**Stathmin (I79_015032) in Cricetulus griseus**

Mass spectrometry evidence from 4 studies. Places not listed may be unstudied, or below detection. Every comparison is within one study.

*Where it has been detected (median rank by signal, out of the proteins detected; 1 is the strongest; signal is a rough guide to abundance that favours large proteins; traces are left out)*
- CHO-K1 cells; rank 760 of 5000 (2 studies, 700 to 820)

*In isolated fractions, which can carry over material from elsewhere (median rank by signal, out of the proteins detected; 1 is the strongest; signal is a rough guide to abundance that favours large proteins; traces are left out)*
- CHO cells, culture medium; rank 320 of 1400 (1 study)
- CHO cells, subcellular fractions pooled; rank 1000 of 4600 (1 study)